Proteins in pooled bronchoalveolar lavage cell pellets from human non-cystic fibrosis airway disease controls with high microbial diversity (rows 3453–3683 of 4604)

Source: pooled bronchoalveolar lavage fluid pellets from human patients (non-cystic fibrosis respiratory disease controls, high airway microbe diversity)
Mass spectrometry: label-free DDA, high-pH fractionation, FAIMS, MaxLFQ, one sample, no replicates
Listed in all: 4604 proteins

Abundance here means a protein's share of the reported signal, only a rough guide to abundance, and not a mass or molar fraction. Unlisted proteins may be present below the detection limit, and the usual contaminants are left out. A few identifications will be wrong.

WDFY1 [Q8IWB7]: 15 ppm; CBY1 [Q9Y3M2]: 15 ppm; PRKACB [P22694]: 15 ppm; SART3 [Q15020]: 15 ppm; DNAJC11 [Q9NVH1]: 15 ppm; TBCE [Q15813]: 15 ppm; CRYL1 [Q9Y2S2]: 15 ppm; IGHG1 [P01857]: 15 ppm; PFKFB4 [Q16877]: 15 ppm; MEMO1 [Q9Y316]: 15 ppm; CHERP [Q8IWX8]: 15 ppm; MTOR [P42345]: 15 ppm; MARS2 [Q96GW9]: 15 ppm; VPS35L [Q7Z3J2]: 15 ppm; TTYH3 [Q9C0H2]: 15 ppm; LRRK2 [Q5S007]: 15 ppm; SMG8 [Q8ND04]: 15 ppm; TMX2 [Q9Y320]: 15 ppm; RAD23B [P54727]: 15 ppm; BORCS6 [Q96GS4]: 15 ppm.
PDHX [O00330]: 15 ppm; MCM2 [P49736]: 15 ppm; TUT7 [Q5VYS8]: 15 ppm; IGKV6-21 [A0A0C4DH24]: 15 ppm; CEP170 [H0Y2V6]: 15 ppm; FOLH1 [Q04609]: 15 ppm; IDS [P22304]: 15 ppm; LUC7L3 [O95232]: 15 ppm; FDX1 [P10109]: 15 ppm; SLC11A1 [P49279]: 15 ppm; EIF2B1 [Q14232]: 15 ppm; BLOC1S3 [Q6QNY0]: 15 ppm; RCC1 [P18754]: 15 ppm; PBLD [P30039]: 15 ppm; FASTKD5 [Q7L8L6]: 15 ppm; RFC5 [P40937]: 15 ppm; DIP2B [Q9P265]: 15 ppm; USP4 [Q13107]: 15 ppm; RNF214 [Q8ND24]: 15 ppm; BAIAP2L1 [Q9UHR4]: 15 ppm.
CHMP3 [Q9Y3E7]: 15 ppm; HECTD1 [Q9ULT8]: 15 ppm; MASP2 [O00187]: 15 ppm; IGF2BP2 [Q9Y6M1]: 15 ppm; RBM12B [Q8IXT5]: 15 ppm; LDAH [Q9H6V9]: 15 ppm; CD2AP [Q9Y5K6]: 15 ppm; RGS22 [Q8NE09]: 15 ppm; DRC3 [Q9H069]: 15 ppm; FHOD1 [Q9Y613]: 15 ppm; BCL2L2 [Q92843]: 15 ppm; SUPT5H [O00267]: 15 ppm; DDX24 [Q9GZR7]: 15 ppm; SPG11 [Q96JI7]: 15 ppm; NF2 [P35240]: 15 ppm; MGST1 [P10620]: 15 ppm; CST4 [P01036]: 15 ppm; RHBDF2 [Q6PJF5]: 15 ppm; GCC2 [Q8IWJ2]: 15 ppm; XPNPEP1 [Q9NQW7]: 15 ppm.
FMC1 [Q96HJ9]: 15 ppm; IQCA1 [Q86XH1]: 15 ppm; BCS1L [Q9Y276]: 15 ppm; BICD2 [Q8TD16]: 15 ppm; FIBP [O43427]: 15 ppm; CHMP1A [Q9HD42]: 15 ppm; MRPL45 [Q9BRJ2]: 15 ppm; APOBEC3A [P31941]: 15 ppm; PPP6R2 [O75170]: 15 ppm; YY1 [P25490]: 15 ppm; IPO9 [Q96P70]: 15 ppm; PDIA5 [Q14554]: 15 ppm; PRUNE1 [Q86TP1]: 15 ppm; PLEKHA2 [Q9HB19]: 15 ppm; DFFA [O00273]: 15 ppm; NUDT9 [Q9BW91]: 15 ppm; MAST3 [O60307]: 15 ppm; CLMN [Q96JQ2]: 15 ppm; BBS7 [Q8IWZ6]: 15 ppm; UBASH3B [Q8TF42]: 15 ppm.
PROCR [Q9UNN8]: 14 ppm; CFAP263 [Q9H0I3]: 14 ppm; NUBP1 [P53384]: 14 ppm; CDC73 [Q6P1J9]: 14 ppm; OSBPL11 [Q9BXB4]: 14 ppm; SNCA [P37840]: 14 ppm; VNN1 [O95497]: 14 ppm; NAA25 [Q14CX7]: 14 ppm; PI4KB [Q9UBF8]: 14 ppm; SMU1 [Q2TAY7]: 14 ppm; FCSK [Q8N0W3]: 14 ppm; PRF1 [P14222]: 14 ppm; CNOT6L [Q96LI5]: 14 ppm; SEPTIN10 [Q9P0V9]: 14 ppm; POLDIP3 [Q9BY77]: 14 ppm; DOCK5 [Q9H7D0]: 14 ppm; VWF [P04275]: 14 ppm; RABL6 [Q3YEC7]: 14 ppm; PUM2 [Q8TB72]: 14 ppm; GIGYF2 [Q6Y7W6]: 14 ppm.
GBA1 [P04062]: 14 ppm; RNF123 [Q5XPI4]: 14 ppm; RBM3 [P98179]: 14 ppm; IDNK [Q5T6J7]: 14 ppm; SLC12A7 [Q9Y666]: 14 ppm; FXN [Q16595]: 14 ppm; GSDME [O60443]: 14 ppm; CCNYL1 [Q8N7R7]: 14 ppm; SPAG1 [Q07617]: 14 ppm; CNKSR1 [Q969H4]: 14 ppm; IQSEC1 [Q6DN90]: 14 ppm; MACROH2A2 [Q9P0M6]: 14 ppm; COG1 [Q8WTW3]: 14 ppm; C2CD2L [O14523]: 14 ppm; API5 [Q9BZZ5]: 14 ppm; TMEM126A [Q9H061]: 14 ppm; PDPR [Q8NCN5]: 14 ppm; MEFV [O15553]: 14 ppm; GLYR1 [Q49A26]: 14 ppm; UQCR10 [Q9UDW1]: 14 ppm.
NEK5 [Q6P3R8]: 14 ppm; RFC4 [P35249]: 14 ppm; MSRB2 [Q9Y3D2]: 14 ppm; BIRC2 [Q13490]: 14 ppm; ATAD1 [Q8NBU5]: 14 ppm; PTRH1 [Q86Y79]: 14 ppm; RPL36AL [Q969Q0]: 14 ppm; DLG1 [Q12959]: 14 ppm; FAM161A [Q3B820]: 14 ppm; ENKD1 [Q9H0I2]: 14 ppm; NAXE [Q8NCW5]: 14 ppm; GIMAP1-GIMAP5 [A0A087WTJ2]: 14 ppm; KATNAL2 [Q8IYT4]: 14 ppm; AGFG1 [P52594]: 14 ppm; NRM [Q8IXM6]: 14 ppm; NTM [Q9P121]: 14 ppm; AFG2B [Q9BVQ7]: 14 ppm; CAPN5 [O15484]: 14 ppm; ARHGAP15 [Q53QZ3]: 14 ppm; AP1M2 [Q9Y6Q5]: 14 ppm.
ADGB [Q8N7X0]: 14 ppm; REL [Q04864]: 14 ppm; BRCC3 [P46736]: 14 ppm; SLC39A11 [Q8N1S5]: 14 ppm; IMPA2 [O14732]: 14 ppm; DSC2 [Q02487]: 14 ppm; E7ENX8 (ABC-type antigen peptide transporter): 14 ppm; WNK1 [Q9H4A3]: 14 ppm; SIGIRR [Q6IA17]: 14 ppm; TCF25 [Q9BQ70]: 14 ppm; ARMC8 [Q8IUR7]: 14 ppm; CD58 [P19256]: 14 ppm; PKN2 [Q16513]: 14 ppm; TRAPPC3 [O43617]: 14 ppm; LTB4R [Q15722]: 14 ppm; SIAE [Q9HAT2]: 14 ppm; ZNF384 [Q8TF68]: 14 ppm; TRIM38 [O00635]: 14 ppm; MYL9 [P24844]: 14 ppm; CD8A [P01732]: 14 ppm.
MRPL58 [Q14197]: 14 ppm; ANP32B [Q92688]: 14 ppm; SLC15A2 [Q16348]: 14 ppm; PDLIM2 [Q96JY6]: 14 ppm; MGST3 [O14880]: 14 ppm; NUDT16 [Q96DE0]: 14 ppm; CPN1 [P15169]: 14 ppm; ABCC1 [P33527]: 14 ppm; TRAF3IP3 [Q9Y228]: 14 ppm; SPRYD3 [Q8NCJ5]: 14 ppm; JHY [Q6NUN7]: 14 ppm; PAAF1 [Q9BRP4]: 14 ppm; SRP72 [O76094]: 14 ppm; MCEE [Q96PE7]: 14 ppm; IGKV1D-16 [P01601]: 14 ppm; PPP1CA [P62136]: 14 ppm; NFU1 [Q9UMS0]: 14 ppm; HEATR5B [Q9P2D3]: 14 ppm; SAMD15 [Q9P1V8]: 14 ppm; TRAPPC10 [P48553]: 14 ppm.
CELF1 [Q92879]: 14 ppm; TXNDC17 [Q9BRA2]: 14 ppm; MRPL2 [Q5T653]: 14 ppm; NRP2 [O60462]: 14 ppm; LRRC18 [Q8N456]: 14 ppm; S100A16 [Q96FQ6]: 14 ppm; MNS1 [Q8NEH6]: 14 ppm; MAN2A1 [Q16706]: 14 ppm; EIF2B5 [Q13144]: 14 ppm; MIA [Q16674]: 14 ppm; VWA3A [A6NCI4]: 14 ppm; NPEPL1 [Q8NDH3]: 14 ppm; NRP1 [O14786]: 14 ppm; TECPR1 [Q7Z6L1]: 14 ppm; PAICS [P22234]: 14 ppm; LIMS1 [P48059]: 14 ppm; CALU [O43852]: 14 ppm; TTC7A [Q9ULT0]: 14 ppm; IGKV1-16 [P04430]: 14 ppm; ARHGEF28 [Q8N1W1]: 14 ppm.
EIF5B [O60841]: 14 ppm; RNASEL [Q05823]: 14 ppm; BNIP2 [Q12982]: 14 ppm; LAMTOR4 [Q0VGL1]: 14 ppm; RABEP1 [Q15276]: 14 ppm; FHIP2A [Q5W0V3]: 14 ppm; SESTD1 [Q86VW0]: 14 ppm; EEF2K [O00418]: 14 ppm; DCP1A [Q9NPI6]: 13 ppm; PRPF40A [A0A7N4I394]: 13 ppm; ADAM15 [Q13444]: 13 ppm; CCDC69 [A6NI79]: 13 ppm; FANK1 [Q8TC84]: 13 ppm; HNRNPAB [Q99729]: 13 ppm; PIP4P1 [Q86T03]: 13 ppm; ADAM17 [P78536]: 13 ppm; MDH1B [Q5I0G3]: 13 ppm; CHST14 [Q8NCH0]: 13 ppm; SDHC [Q99643]: 13 ppm; DENND11 [A4D1U4]: 13 ppm.
NCKAP1 [Q9Y2A7]: 13 ppm; SLC44A2 [Q8IWA5]: 13 ppm; IPO11 [Q9UI26]: 13 ppm; FUT6 [P51993]: 13 ppm; MAN2B2 [Q9Y2E5]: 13 ppm; MRPL48 [Q96GC5]: 13 ppm; ACSS1 [Q9NUB1]: 13 ppm; ATP2B1 [P20020]: 13 ppm; UPF2 [Q9HAU5]: 13 ppm; MATN3 [O15232]: 13 ppm; CCNY [Q8ND76]: 13 ppm.